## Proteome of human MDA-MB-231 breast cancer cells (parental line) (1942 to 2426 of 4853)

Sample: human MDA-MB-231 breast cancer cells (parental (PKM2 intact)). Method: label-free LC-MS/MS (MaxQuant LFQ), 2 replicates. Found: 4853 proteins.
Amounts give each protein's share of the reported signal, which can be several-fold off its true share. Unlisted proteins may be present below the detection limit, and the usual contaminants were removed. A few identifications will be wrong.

| symbol | name | share (ppm) |
| --- | --- | --- |
| AKAP8 | A-kinase anchor protein 8 | 54 |
| ZC3H15 | Zinc finger CCCH domain-containing protein 15 | 54 |
| GOLGA2 | Golgin subfamily A member 2 | 54 |
| PPP4C | Serine/threonine-protein phosphatase 4 catalytic subunit | 54 |
| MEMO1 | Protein MEMO1 | 54 |
| MYG1 | MYG1 exonuclease | 53 |
| DDX55 | ATP-dependent RNA helicase DDX55 | 53 |
| POGZ | Pogo transposable element with ZNF domain | 53 |
| LSM8 | U6 snRNA-associated Sm-like protein LSm8 | 53 |
| PTPN12 | Tyrosine-protein phosphatase non-receptor type 12 | 53 |
| NDRG3 | Protein NDRG3 | 53 |
| NCAPH | Condensin complex subunit 2 | 53 |
| METAP1 | Methionine aminopeptidase 1 | 53 |
| SKIC8 | Superkiller complex protein 8 | 53 |
| ATAD1 | Outer mitochondrial transmembrane helix translocase | 53 |
| DRAP1 | Dr1-associated corepressor | 53 |
| SACM1L | Phosphatidylinositol-3-phosphatase SAC1 | 53 |
| THOC6 | THO complex subunit 6 | 53 |
| FAM107B | Protein FAM107B | 53 |
| PATL1 | Protein PAT1 homolog 1 | 53 |
| MBNL1 | Muscleblind-like protein 1 | 53 |
| CCDC124 | Coiled-coil domain-containing protein 124 | 53 |
| VMP1 | Vacuole membrane protein 1 | 53 |
| C11orf68 | UPF0696 protein C11orf68 | 52 |
| ACSF2 | Medium-chain acyl-CoA ligase ACSF2, mitochondrial | 52 |
| POLR2H | DNA-directed RNA polymerases I, II, and III subunit RPABC3 | 52 |
| RAD23A | UV excision repair protein RAD23 homolog A | 52 |
| JUN | Transcription factor Jun | 52 |
| ERCC3 | General transcription and DNA repair factor IIH helicase/translocase subunit XPB | 52 |
| SPCS1 | Signal peptidase complex subunit 1 | 52 |
| SAFB2 | Scaffold attachment factor B2 | 52 |
| KIF2A | Kinesin-like protein KIF2A | 52 |
| PRP4K | Serine/threonine-protein kinase PRP4 homolog | 52 |
| GOLGB1 | Golgin subfamily B member 1 | 52 |
| SLTM | SAFB-like transcription modulator | 52 |
| TSPO | Translocator protein | 52 |
| IFIT5 | Interferon-induced protein with tetratricopeptide repeats 5 | 52 |
| FOSL1 | Fos-related antigen 1 | 52 |
| FBXL18 | F-box/LRR-repeat protein 18 | 52 |
| TXNDC9 | Thioredoxin domain-containing protein 9 | 51 |
| EXOSC4 | Exosome complex component RRP41 | 51 |
| SPCS3 | Signal peptidase complex subunit 3 | 51 |
| NIT1 | Deaminated glutathione amidase | 51 |
| CTR9 | RNA polymerase-associated protein CTR9 homolog | 51 |
| ARPC5L | Actin-related protein 2/3 complex subunit 5-like protein | 51 |
| NCSTN | Nicastrin | 51 |
| IL1B | Interleukin-1 beta | 51 |
| GALNT2 | Polypeptide N-acetylgalactosaminyltransferase 2 | 51 |
| PRKCI | Protein kinase C iota type | 51 |
| GNB4 | Guanine nucleotide-binding protein subunit beta-4 | 51 |
| ADPRS | ADP-ribosylhydrolase ARH3 | 51 |
| NOC4L | Nucleolar complex protein 4 homolog | 51 |
| TBL2 | Transducin beta-like protein 2 | 51 |
| CAVIN3 | Caveolae-associated protein 3 | 51 |
| SDF4 | 45 kDa calcium-binding protein | 51 |
| AGFG1 | Arf-GAP domain and FG repeat-containing protein 1 | 51 |
| RPF2 | Ribosome production factor 2 homolog | 51 |
| MRPS9 | Small ribosomal subunit protein uS9m | 51 |
| SIPA1L1 | Signal-induced proliferation-associated 1-like protein 1 | 51 |
| SRI | Sorcin | 51 |
| POLR2E | DNA-directed RNA polymerases I, II, and III subunit RPABC1 | 51 |
| MRPL19 | Large ribosomal subunit protein bL19m | 51 |
| THUMPD1 | THUMP domain-containing protein 1 | 51 |
| RO60 | RNA-binding protein RO60 | 51 |
| GATD3 | Glutamine amidotransferase-like class 1 domain-containing protein 3, mitochondrial | 51 |
| PDLIM4 | PDZ and LIM domain protein 4 | 50 |
| MYCBP | c-Myc-binding protein | 50 |
| EMSY | BRCA2-interacting transcriptional repressor EMSY | 50 |
| FAM98A | Protein FAM98A | 50 |
| MTPAP | Poly(A) RNA polymerase, mitochondrial | 50 |
| DERL1 | Derlin-1 | 50 |
| RAP2B | Ras-related protein Rap-2b | 50 |
| UQCC1 | Ubiquinol-cytochrome c reductase complex assembly factor 1 | 50 |
| CCDC86 | Coiled-coil domain-containing protein 86 | 50 |
| TRA2A | Transformer-2 protein homolog alpha | 50 |
| PSPH | Phosphoserine phosphatase | 50 |
| NIF3L1 | NIF3-like protein 1 | 50 |
| NDUFA5 | NADH dehydrogenase [ubiquinone] 1 alpha subcomplex subunit 5 | 50 |
| PSME4 | Proteasome activator complex subunit 4 | 50 |
| PPP2R2A | Serine/threonine-protein phosphatase 2A 55 kDa regulatory subunit B alpha isoform | 50 |
| NDUFS5 | NADH dehydrogenase [ubiquinone] iron-sulfur protein 5 | 50 |
| POP1 | Ribonucleases P/MRP protein subunit POP1 | 50 |
| TMEM214 | Transmembrane protein 214 | 50 |
| CAB39 | Calcium-binding protein 39 | 50 |
| CYB5R1 | NADH-cytochrome b5 reductase 1 | 50 |
| WBP2 | WW domain-binding protein 2 | 49 |
| DCTD | Deoxycytidylate deaminase | 49 |
| ARF5 | ADP-ribosylation factor 5 | 49 |
| SLC7A5 | Large neutral amino acids transporter small subunit 1 | 49 |
| RSF1 | Remodeling and spacing factor 1 | 49 |
| CARHSP1 | Calcium-regulated heat-stable protein 1 | 49 |
| ADI1 | Acireductone dioxygenase | 49 |
| LUC7L | Putative RNA-binding protein Luc7-like 1 | 49 |
| ATP6V1H | V-type proton ATPase subunit H | 49 |
| SPTLC2 | Serine palmitoyltransferase 2 | 49 |
| UQCC2 | Ubiquinol-cytochrome c reductase complex assembly factor 2 | 49 |
| FKBP8 | Peptidyl-prolyl cis-trans isomerase FKBP8 | 49 |
| CTBP1 | C-terminal-binding protein 1 | 49 |
| SCAMP1 | Secretory carrier-associated membrane protein 1 | 49 |
| C11orf54 | Ester hydrolase C11orf54 | 49 |
| PLP2 | Proteolipid protein 2 | 49 |
| SYNGR2 | Synaptogyrin-2 | 49 |
| MRPL3 | Large ribosomal subunit protein uL3m | 49 |
| DTD1 | D-aminoacyl-tRNA deacylase 1 | 49 |
| ACTR1B | Beta-centractin | 49 |
| CDO1 | Cysteine dioxygenase type 1 | 49 |
| CLPTM1 | Putative lipid scramblase CLPTM1 | 48 |
| NUP35 | Nucleoporin NUP35 | 48 |
| PURB | Transcriptional regulator protein Pur-beta | 48 |
| UBE2G2 | Ubiquitin-conjugating enzyme E2 G2 | 48 |
| NHP2 | H/ACA ribonucleoprotein complex subunit 2 | 48 |
| AP3B1 | AP-3 complex subunit beta-1 | 48 |
| NDUFA12 | NADH dehydrogenase [ubiquinone] 1 alpha subcomplex subunit 12 | 48 |
| CLASP2 | CLIP-associating protein 2 | 48 |
| NCAPD3 | Condensin-2 complex subunit D3 | 48 |
| ARL6IP5 | PRA1 family protein 3 | 48 |
| PCK2 | Phosphoenolpyruvate carboxykinase [GTP], mitochondrial | 48 |
| SCYL2 | SCY1-like protein 2 | 48 |
| RAB32 | Ras-related protein Rab-32 | 48 |
| EXOSC5 | Exosome complex component RRP46 | 48 |
| CHP1 | Calcineurin B homologous protein 1 | 48 |
| FBLL1 | RNA 2'-O-methyltransferase FBLL1 | 48 |
| CRNKL1 | Crooked neck-like protein 1 | 48 |
| GEMIN4 | Gem-associated protein 4 | 48 |
| PPP4R2 | Serine/threonine-protein phosphatase 4 regulatory subunit 2 | 48 |
| POLRMT | DNA-directed RNA polymerase, mitochondrial | 48 |
| FAM50A | Protein FAM50A | 48 |
| HEXB | Beta-hexosaminidase subunit beta | 47 |
| AXL | Tyrosine-protein kinase receptor UFO | 47 |
| SH3BGRL | Adapter SH3BGRL | 47 |
| TPM1 | Tropomyosin alpha-1 chain | 47 |
| HIP1R | Huntingtin-interacting protein 1-related protein | 47 |
| PXDN | Peroxidasin homolog | 47 |
| ATP6V1C1 | V-type proton ATPase subunit C 1 | 47 |
| GLRX | Glutaredoxin-1 | 47 |
| OGT | UDP-N-acetylglucosamine--peptide N-acetylglucosaminyltransferase 110 kDa subunit | 47 |
| UBLCP1 | Ubiquitin-like domain-containing CTD phosphatase 1 | 47 |
| ATL2 | Atlastin-2 | 47 |
| RBM17 | Splicing factor 45 | 47 |
| VTA1 | Vacuolar protein sorting-associated protein VTA1 homolog | 47 |
| FTL | Ferritin light chain | 47 |
| ABHD14B | Putative protein-lysine deacylase ABHD14B | 47 |
| RBM15 | RNA-binding protein 15 | 47 |
| FHL1 | Four and a half LIM domains protein 1 | 46 |
| RNF40 | E3 ubiquitin-protein ligase BRE1B | 46 |
| SEC62 | Translocation protein SEC62 | 46 |
| SUPV3L1 | ATP-dependent RNA helicase SUPV3L1, mitochondrial | 46 |
| MXRA7 | Matrix-remodeling-associated protein 7 | 46 |
| VAC14 | Protein VAC14 homolog | 46 |
| AKAP8L | A-kinase anchor protein 8-like | 46 |
| ENSA | Alpha-endosulfine | 46 |
| MRPS5 | Small ribosomal subunit protein uS5m | 46 |
| TMED1 | Transmembrane emp24 domain-containing protein 1 | 46 |
| TAOK3 | Serine/threonine-protein kinase TAO3 | 46 |
| PROCR | Endothelial protein C receptor | 46 |
| MRPS2 | Small ribosomal subunit protein uS2m | 46 |
| RAP1GAP2 | Rap1 GTPase-activating protein 2 | 46 |
| QRICH1 | Transcriptional regulator QRICH1 | 46 |
| ACSL1 | Long-chain-fatty-acid--CoA ligase 1 | 46 |
| STARD9 | StAR-related lipid transfer protein 9 | 46 |
| IQGAP3 | Ras GTPase-activating-like protein IQGAP3 | 46 |
| EXOSC9 | Exosome complex component RRP45 | 46 |
| PPP1R14B | Protein phosphatase 1 regulatory subunit 14B | 46 |
| SERPINB9 | Serpin B9 | 46 |
| MT-ATP6 | ATP synthase F(0) complex subunit a | 46 |
| STX12 | Syntaxin-12 | 46 |
| MRPS7 | Small ribosomal subunit protein uS7m | 45 |
| HAGH | Hydroxyacylglutathione hydrolase, mitochondrial | 45 |
| ACY1 | Aminoacylase-1 | 45 |
| TXNIP | Thioredoxin-interacting protein | 45 |
| ENOPH1 | Enolase-phosphatase E1 | 45 |
| SEC11A | Signal peptidase complex catalytic subunit SEC11A | 45 |
| BPNT2 | Golgi-resident adenosine 3',5'-bisphosphate 3'-phosphatase | 45 |
| GNL1 | Guanine nucleotide-binding protein-like 1 | 45 |
| UFM1 | Ubiquitin-fold modifier 1 | 45 |
| SDF2L1 | Stromal cell-derived factor 2-like protein 1 | 45 |
| ITPA | Inosine triphosphate pyrophosphatase | 45 |
| NDUFA13 | NADH dehydrogenase [ubiquinone] 1 alpha subcomplex subunit 13 | 45 |
| MIA3 | Transport and Golgi organization protein 1 homolog | 45 |
| IGFBP7 | Insulin-like growth factor-binding protein 7 | 45 |
| NUFIP2 | FMR1-interacting protein NUFIP2 | 45 |
| TUBB2A | Tubulin beta-2A chain | 45 |
| APLP2 | Amyloid beta precursor like protein 2 | 45 |
| RAPH1 | Ras-associated and pleckstrin homology domains-containing protein 1 | 45 |
| SCYL1 | N-terminal kinase-like protein | 45 |
| NUDCD2 | NudC domain-containing protein 2 | 44 |
| THOC5 | THO complex subunit 5 | 44 |
| EPS15L1 | Epidermal growth factor receptor substrate 15-like 1 | 44 |
| NOP16 | Nucleolar protein 16 | 44 |
| TIA1 | Cytotoxic granule associated RNA binding protein TIA1 | 44 |
| DPYD | Dihydropyrimidine dehydrogenase [NADP(+)] | 44 |
| FAM114A1 | Protein NOXP20 | 44 |
| RAB3GAP2 | Rab3 GTPase-activating protein non-catalytic subunit | 44 |
| TTN | Titin | 44 |
| SVIL | Supervillin | 44 |
| STX4 | Syntaxin-4 | 44 |
| CLIC6 | Chloride intracellular channel protein 6 | 44 |
| FLOT2 | Flotillin-2 | 44 |
| MTX2 | Metaxin-2 | 44 |
| POLR1G | DNA-directed RNA polymerase I subunit RPA34 | 44 |
| STXBP3 | Syntaxin-binding protein 3 | 44 |
| GBA1 | Lysosomal acid glucosylceramidase | 44 |
| TTC38 | Tetratricopeptide repeat protein 38 | 44 |
| LACTB | Serine beta-lactamase-like protein LACTB, mitochondrial | 44 |
| MRPS31 | Small ribosomal subunit protein mS31 | 44 |
| TRIP12 | E3 ubiquitin-protein ligase TRIP12 | 44 |
| SYPL1 | Synaptophysin-like protein 1 | 44 |
| APIP | Methylthioribulose-1-phosphate dehydratase | 43 |
| PPP1R8 | Nuclear inhibitor of protein phosphatase 1 | 43 |
| NDUFB11 | NADH dehydrogenase [ubiquinone] 1 beta subcomplex subunit 11, mitochondrial | 43 |
| LIN7C/LIN7A | Protein lin-7 homolog C | 43 |
| MRPL45 | Large ribosomal subunit protein mL45 | 43 |
| PALLD | Palladin | 43 |
| KISS1 | Metastasis-suppressor KiSS-1 | 43 |
| SMARCA1 | SWI/SNF-related matrix-associated actin-dependent regulator of chromatin subfamily A member 1 | 43 |
| INTS3 | Integrator complex subunit 3 | 43 |
| SRSF5 | Serine/arginine-rich splicing factor 5 | 43 |
| DDX52 | Probable ATP-dependent RNA helicase DDX52 | 43 |
| KTI12 | Protein KTI12 homolog | 43 |
| WASHC4 | WASH complex subunit 4 | 43 |
| MARCKSL1 | MARCKS-related protein | 43 |
| ATP6V0D1 | V-type proton ATPase subunit d 1 | 43 |
| ARHGAP18 | Rho GTPase-activating protein 18 | 43 |
| TMTC3 | Protein O-mannosyl-transferase TMTC3 | 43 |
| LOXL2 | Lysyl oxidase homolog 2 | 43 |
| THOC3 | THO complex subunit 3 | 43 |
| CPPED1 | Serine/threonine-protein phosphatase CPPED1 | 42 |
| MRPL46 | Large ribosomal subunit protein mL46 | 42 |
| PURA | Transcriptional activator protein Pur-alpha | 42 |
| MRPS34 | Small ribosomal subunit protein mS34 | 42 |
| NOL7 | U3 small nucleolar RNA-associated protein NOL7 | 42 |
| HCCS | Holocytochrome c-type synthase | 42 |
| PPP1R13L | RelA-associated inhibitor | 42 |
| PHF3 | PHD finger protein 3 | 42 |
| LRP1 | Prolow-density lipoprotein receptor-related protein 1 | 42 |
| DNPH1 | 5-hydroxymethyl-dUMP N-hydrolase | 42 |
| ARL2 | ADP-ribosylation factor-like protein 2 | 42 |
| TBC1D15 | TBC1 domain family member 15 | 42 |
| TMEM165 | Putative divalent cation/proton antiporter TMEM165 | 42 |
| GNG5 | Guanine nucleotide-binding protein G(I)/G(S)/G(O) subunit gamma-5 | 42 |
| DFFA | DNA fragmentation factor subunit alpha | 42 |
| GOLM1 | Golgi membrane protein 1 | 42 |
| ZNRD2 | Protein ZNRD2 | 42 |
| PDHX | Pyruvate dehydrogenase protein X component, mitochondrial | 42 |
| MRPS18B | Small ribosomal subunit protein mS40 | 42 |
| PNO1 | RNA-binding protein PNO1 | 42 |
| SYNE1 | Nesprin-1 | 42 |
| NEK9 | Serine/threonine-protein kinase Nek9 | 42 |
| COL13A1 | Collagen alpha-1(XIII) chain | 42 |
| IL1A | Interleukin-1 alpha | 42 |
| RPAP3 | RNA polymerase II-associated protein 3 | 42 |
| IL6ST | Interleukin-6 receptor subunit beta | 42 |
| NDUFS6 | NADH dehydrogenase [ubiquinone] iron-sulfur protein 6, mitochondrial | 42 |
| CAVIN2 | Caveolae-associated protein 2 | 42 |
| ATP5MJ | ATP synthase F(0) complex subunit j, mitochondrial | 42 |
| CD55 | Complement decay-accelerating factor | 42 |
| PRKAA1 | 5'-AMP-activated protein kinase catalytic subunit alpha-1 | 42 |
| MRPL50 | Large ribosomal subunit protein mL50 | 41 |
| STK4 | Serine/threonine-protein kinase 4 | 41 |
| PITRM1 | Presequence protease, mitochondrial | 41 |
| MRPL15 | Large ribosomal subunit protein uL15m | 41 |
| CWC15 | Spliceosome-associated protein CWC15 homolog | 41 |
| RB1 | Retinoblastoma-associated protein | 41 |
| IMPA1 | Inositol monophosphatase 1 | 41 |
| CSTF2T | Cleavage stimulation factor subunit 2 tau variant | 41 |
| WDR46 | WD repeat-containing protein 46 | 41 |
| FOXK1 | Forkhead box protein K1 | 41 |
| CBX5 | Chromobox protein homolog 5 | 41 |
| DNAJC11 | DnaJ homolog subfamily C member 11 | 41 |
| CDKN2AIP | CDKN2A-interacting protein | 41 |
| UBE3A | Ubiquitin-protein ligase E3A | 41 |
| PUS7 | Pseudouridylate synthase 7 homolog | 41 |
| ABCF3 | ATP-binding cassette sub-family F member 3 | 41 |
| GTF3C4 | General transcription factor 3C polypeptide 4 | 41 |
| ENAH | Protein enabled homolog | 41 |
| TNPO3 | Transportin-3 | 41 |
| KIFC1 | Kinesin-like protein KIFC1 | 41 |
| NME7 | Nucleoside diphosphate kinase homolog 7 | 41 |
| PPP4R1 | Serine/threonine-protein phosphatase 4 regulatory subunit 1 | 41 |
| RBX1 | E3 ubiquitin-protein ligase RBX1 | 41 |
| TRMT1L | tRNA (guanine(27)-N(2))-dimethyltransferase | 41 |
| RBMS2 | RNA-binding motif, single-stranded-interacting protein 2 | 41 |
| SMN1 | Survival motor neuron protein | 41 |
| POLD2 | DNA polymerase delta subunit 2 | 41 |
| DCTN3 | Dynactin subunit 3 | 41 |
| RBM19 | Probable RNA-binding protein 19 | 40 |
| PBK | Lymphokine-activated killer T-cell-originated protein kinase | 40 |
| RBFOX2 | RNA binding protein fox-1 homolog 2 | 40 |
| CNPY3 | Protein canopy homolog 3 | 40 |
| DNAJA3 | DnaJ homolog subfamily A member 3, mitochondrial | 40 |
| HSP90AB4P | Putative heat shock protein HSP 90-beta 4 | 40 |
| STK10 | Serine/threonine-protein kinase 10 | 40 |
| SPATS2L | SPATS2-like protein | 40 |
| ARMT1 | Damage-control phosphatase ARMT1 | 40 |
| MRPL44 | Large ribosomal subunit protein mL44 | 40 |
| JAK1 | Tyrosine-protein kinase JAK1 | 40 |
| STIM1 | Stromal interaction molecule 1 | 40 |
| NDUFA6 | NADH dehydrogenase [ubiquinone] 1 alpha subcomplex subunit 6 | 40 |
| DHX29 | ATP-dependent RNA helicase DHX29 | 40 |
| DIMT1 | Dimethyladenosine transferase | 40 |
| PAPOLA | Poly(A) polymerase alpha | 40 |
| AAAS | Aladin | 40 |
| RIOX1 | Ribosomal oxygenase 1 | 40 |
| MRPL39 | Large ribosomal subunit protein mL39 | 40 |
| STXBP1 | Syntaxin-binding protein 1 | 40 |
| NEDD8 | Ubiquitin-like protein NEDD8 | 40 |
| CTSZ | Cathepsin Z | 40 |
| CREB1 | Cyclic AMP-responsive element-binding protein 1 | 40 |
| MFF | Mitochondrial fission factor | 40 |
| LYPLA2 | Acyl-protein thioesterase 2 | 40 |
| ATP5F1EP2/ATP5F1E | ATP synthase subunit epsilon-like protein, mitochondrial | 39 |
| TRIO | Triple functional domain protein | 39 |
| ALDH16A1 | Aldehyde dehydrogenase family 16 member A1 | 39 |
| ENY2 | Transcription and mRNA export factor ENY2 | 39 |
| TIMM9 | Mitochondrial import inner membrane translocase subunit Tim9 | 39 |
| BAZ1A | Bromodomain adjacent to zinc finger domain protein 1A | 39 |
| LSM14B | Protein LSM14 homolog B | 39 |
| UBAP2 | Ubiquitin-associated protein 2 | 39 |
| NCOR2 | Nuclear receptor corepressor 2 | 39 |
| ACADSB | Short/branched chain specific acyl-CoA dehydrogenase, mitochondrial | 39 |
| TACC1 | Transforming acidic coiled-coil-containing protein 1 | 39 |
| TNFRSF10B | Tumor necrosis factor receptor superfamily member 10B | 39 |
| YARS2 | Tyrosine--tRNA ligase, mitochondrial | 39 |
| IPO11 | Importin-11 | 39 |
| PPM1F | Protein phosphatase 1F | 39 |
| STK26 | Serine/threonine-protein kinase 26 | 39 |
| MRPL9 | Large ribosomal subunit protein bL9m | 39 |
| IDH3G | Isocitrate dehydrogenase [NAD] subunit gamma, mitochondrial | 39 |
| UQCRQ | Cytochrome b-c1 complex subunit 8 | 39 |
| GALK1 | Galactokinase | 39 |
| BAX | Apoptosis regulator BAX | 39 |
| NECTIN2 | Nectin-2 | 39 |
| RAB3GAP1 | Rab3 GTPase-activating protein catalytic subunit | 39 |
| NLE1 | Notchless protein homolog 1 | 39 |
| PAIP1 | Polyadenylate-binding protein-interacting protein 1 | 39 |
| CLNS1A | Methylosome subunit pICln | 39 |
| EMC2 | ER membrane protein complex subunit 2 | 39 |
| LSM5 | U6 snRNA-associated Sm-like protein LSm5 | 39 |
| NIPSNAP1 | Protein NipSnap homolog 1 | 39 |
| NGDN | Neuroguidin | 39 |
| CIAO2B | Cytosolic iron-sulfur assembly component 2B | 39 |
| DDX20 | Probable ATP-dependent RNA helicase DDX20 | 39 |
| STXBP2 | Syntaxin-binding protein 2 | 39 |
| VPS45 | Vacuolar protein sorting-associated protein 45 | 39 |
| HINT2 | Adenosine 5'-monophosphoramidase HINT2 | 39 |
| CBFB | Core-binding factor subunit beta | 39 |
| APBB1IP | Amyloid beta A4 precursor protein-binding family B member 1-interacting protein | 39 |
| DIDO1 | Death-inducer obliterator 1 | 38 |
| ITGAV | Integrin alpha-V | 38 |
| NT5C3A | Cytosolic 5'-nucleotidase 3A | 38 |
| HYPK | Huntingtin-interacting protein K | 38 |
| MRPS17 | Small ribosomal subunit protein uS17m | 38 |
| UQCR10 | Cytochrome b-c1 complex subunit 9 | 38 |
| NEDD4L | E3 ubiquitin-protein ligase NEDD4-like | 38 |
| ZMYND8 | MYND-type zinc finger-containing chromatin reader ZMYND8 | 38 |
| ZW10 | Centromere/kinetochore protein zw10 homolog | 38 |
| CBR3 | Carbonyl reductase [NADPH] 3 | 38 |
| TIMM13 | Mitochondrial import inner membrane translocase subunit Tim13 | 38 |
| PPM1A | Protein phosphatase 1A | 38 |
| ANTXR2 | Anthrax toxin receptor 2 | 38 |
| DCXR | L-xylulose reductase | 38 |
| MARK2 | Serine/threonine-protein kinase MARK2 | 38 |
| LRRC40 | Leucine-rich repeat-containing protein 40 | 38 |
| MRPL38 | Large ribosomal subunit protein mL38 | 38 |
| PACSIN3 | Protein kinase C and casein kinase substrate in neurons protein 3 | 38 |
| MDC1 | Mediator of DNA damage checkpoint protein 1 | 38 |
| CSK | Tyrosine-protein kinase CSK | 38 |
| OGA | Protein O-GlcNAcase | 38 |
| PAF1 | RNA polymerase II-associated factor 1 homolog | 38 |
| PUS1 | Pseudouridylate synthase 1 homolog | 38 |
| CDK11B/CDK11A | Cyclin-dependent kinase 11B | 38 |
| SP100 | Nuclear autoantigen Sp-100 | 38 |
| DIS3 | Exosome complex exonuclease RRP44 | 38 |
| UBE2Z | Ubiquitin-conjugating enzyme E2 Z | 38 |
| NT5DC1 | 5'-nucleotidase domain-containing protein 1 | 38 |
| SMARCD2 | SWI/SNF-related matrix-associated actin-dependent regulator of chromatin subfamily D member 2 | 38 |
| RNF114 | E3 ubiquitin-protein ligase RNF114 | 37 |
| MRPL43 | Large ribosomal subunit protein mL43 | 37 |
| MRPL1 | Large ribosomal subunit protein uL1m | 37 |
| NAPRT | Nicotinate phosphoribosyltransferase | 37 |
| MCU | Calcium uniporter protein, mitochondrial | 37 |
| ABCF2 | ATP-binding cassette sub-family F member 2 | 37 |
| PPAN | Suppressor of SWI4 1 homolog | 37 |
| PITPNA | Phosphatidylinositol transfer protein alpha isoform | 37 |
| PTPA | Serine/threonine-protein phosphatase 2A activator | 37 |
| ARFGAP1 | ADP-ribosylation factor GTPase-activating protein 1 | 37 |
| GPKOW | G-patch domain and KOW motifs-containing protein | 37 |
| RTF1 | RNA polymerase-associated protein RTF1 homolog | 37 |
| SCAMP2 | Secretory carrier-associated membrane protein 2 | 37 |
| TUBA4A | Tubulin alpha-4A chain | 37 |
| DYNLT1 | Dynein light chain Tctex-type 1 | 37 |
| ARAP1 | Arf-GAP with Rho-GAP domain, ANK repeat and PH domain-containing protein 1 | 37 |
| CUL1 | Cullin-1 | 37 |
| CHMP1A | Charged multivesicular body protein 1a | 37 |
| SRSF4 | Serine/arginine-rich splicing factor 4 | 37 |
| TXN2 | Thioredoxin, mitochondrial | 37 |
| NES | Nestin | 37 |
| GOLGA4 | Golgin subfamily A member 4 | 37 |
| BCAT2 | Branched-chain-amino-acid aminotransferase, mitochondrial | 37 |
| DHPS | Deoxyhypusine synthase | 37 |
| IDI1 | Isopentenyl-diphosphate Delta-isomerase 1 | 37 |
| TMEM59 | Transmembrane protein 59 | 36 |
| KHDRBS3 | KH domain-containing, RNA-binding, signal transduction-associated protein 3 | 36 |
| DHX38 | Pre-mRNA-splicing factor ATP-dependent RNA helicase PRP16 | 36 |
| IMP3 | U3 small nucleolar ribonucleoprotein protein IMP3 | 36 |
| PIGK | GPI-anchor transamidase | 36 |
| MSMO1 | Methylsterol monooxygenase 1 | 36 |
| DCAF13 | DDB1- and CUL4-associated factor 13 | 36 |
| PUM1 | Pumilio homolog 1 | 36 |
| FAH | Fumarylacetoacetase | 36 |
| EXOC4 | Exocyst complex component 4 | 36 |
| TFIP11 | Tuftelin-interacting protein 11 | 36 |
| MRPS25 | Small ribosomal subunit protein mS25 | 36 |
| NNMT | Nicotinamide N-methyltransferase | 36 |
| RMDN1 | Regulator of microtubule dynamics protein 1 | 36 |
| ACTR10 | Actin-related protein 10 | 36 |
| LRPAP1 | Alpha-2-macroglobulin receptor-associated protein | 36 |
| UBE2V2 | Ubiquitin-conjugating enzyme E2 variant 2 | 36 |
| GAPVD1 | GTPase-activating protein and VPS9 domain-containing protein 1 | 36 |
| SMARCC1 | SWI/SNF complex subunit SMARCC1 | 36 |
| VPS37B | Vacuolar protein sorting-associated protein 37B | 36 |
| MRPL47 | Large ribosomal subunit protein uL29m | 36 |
| DDX41 | Probable ATP-dependent RNA helicase DDX41 | 36 |
| BUD31 | Protein BUD31 homolog | 36 |
| SMARCE1 | SWI/SNF-related matrix-associated actin-dependent regulator of chromatin subfamily E member 1 | 36 |
| ADISSP | Adipose-secreted signaling protein | 36 |
| PUM2 | Pumilio homolog 2 | 36 |
| RNF20 | E3 ubiquitin-protein ligase BRE1A | 36 |
| QTRT1 | Queuine tRNA-ribosyltransferase catalytic subunit 1 | 36 |
| ZC3H11A | Zinc finger CCCH domain-containing protein 11A | 36 |
| WDR26 | WD repeat-containing protein 26 | 36 |
| ROMO1 | Reactive oxygen species modulator 1 | 36 |
| QDPR | Dihydropteridine reductase | 36 |
| GLIPR1 | Glioma pathogenesis-related protein 1 | 36 |
| SDF2 | Stromal cell-derived factor 2 | 36 |
| NDUFA7 | NADH dehydrogenase [ubiquinone] 1 alpha subcomplex subunit 7 | 36 |
| RDH14 | Retinol dehydrogenase 14 | 35 |
| PBDC1 | Protein PBDC1 | 35 |
| PDIA5 | Protein disulfide-isomerase A5 | 35 |
| CUL5 | Cullin-5 | 35 |
| ECHDC1 | Ethylmalonyl-CoA decarboxylase | 35 |
| ADPGK | ADP-dependent glucokinase | 35 |
| SEC16A | Protein transport protein Sec16A | 35 |
| OSTF1 | Osteoclast-stimulating factor 1 | 35 |
| ARL6IP1 | ADP-ribosylation factor-like protein 6-interacting protein 1 | 35 |
| GMPR2 | GMP reductase 2 | 35 |
| SCAF11 | Protein SCAF11 | 35 |
| DAXX | Death domain-associated protein 6 | 35 |
| CZIB | CXXC motif containing zinc binding protein | 35 |
| NELFB | Negative elongation factor B | 35 |
| PHC2 | Polyhomeotic-like protein 2 | 35 |
| CD2AP | CD2-associated protein | 35 |
| SH3GLB1 | Endophilin-B1 | 35 |
| FAHD1 | Oxaloacetate tautomerase FAHD1, mitochondrial | 35 |
| EFL1 | Elongation factor-like GTPase 1 | 35 |
| OCRL | Inositol polyphosphate 5-phosphatase OCRL | 35 |
| WDR11 | WD repeat-containing protein 11 | 35 |
| PQBP1 | Polyglutamine-binding protein 1 | 35 |
| BAZ2A | Bromodomain adjacent to zinc finger domain protein 2A | 35 |
| DPM1 | Dolichol-phosphate mannosyltransferase subunit 1 | 35 |
| DEF6 | Differentially expressed in FDCP 6 homolog | 35 |
| DDX10 | Probable ATP-dependent RNA helicase DDX10 | 35 |
| ATG3 | Ubiquitin-like-conjugating enzyme ATG3 | 35 |
| RACGAP1 | Rac GTPase-activating protein 1 | 35 |
| NDUFS4 | NADH dehydrogenase [ubiquinone] iron-sulfur protein 4, mitochondrial | 35 |
| PTMS | Parathymosin | 35 |
| TOE1 | Target of EGR1 protein 1 | 35 |
| ROCK1 | Rho-associated protein kinase 1 | 35 |
| SNX12 | Sorting nexin-12 | 35 |
| SCAF4 | SR-related and CTD-associated factor 4 | 35 |
| SRP19 | Signal recognition particle 19 kDa protein | 35 |
| EXOSC1 | Exosome complex component CSL4 | 35 |
| GCSH | Glycine cleavage system H protein, mitochondrial | 35 |
| RNF126 | E3 ubiquitin-protein ligase RNF126 | 35 |
| STX7 | Syntaxin-7 | 35 |
| CLPTM1L | Lipid scramblase CLPTM1L | 35 |
| RER1 | Protein RER1 | 34 |
| NUDT3 | Diphosphoinositol polyphosphate phosphohydrolase 1 | 34 |
| NT5C2 | Cytosolic purine 5'-nucleotidase | 34 |
| PPP2CA | Serine/threonine-protein phosphatase 2A catalytic subunit alpha isoform | 34 |
| LLPH | Protein LLP homolog | 34 |
| SDAD1 | Protein SDA1 homolog | 34 |
| PEX19 | Peroxisomal biogenesis factor 19 | 34 |
| PDXK | Pyridoxal kinase | 34 |
| EXOSC8 | Exosome complex component RRP43 | 34 |